## LOC776273 (1-phosphatidylinositol 4,5-bisphosphate phosphodiesterase gamma), Gallus gallus

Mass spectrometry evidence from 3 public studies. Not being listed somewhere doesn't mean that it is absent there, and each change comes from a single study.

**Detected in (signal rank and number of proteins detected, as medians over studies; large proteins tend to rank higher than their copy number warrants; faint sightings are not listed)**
- chondrogenic micromass culture | no. 2800 of 5900 (1 study)
- brain | no. 3600 of 6300 (1 study)

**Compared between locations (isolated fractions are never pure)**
- Gallus gallus embryo cells | migrasomes (collagen) vs cell body | 1.4× higher (n=3)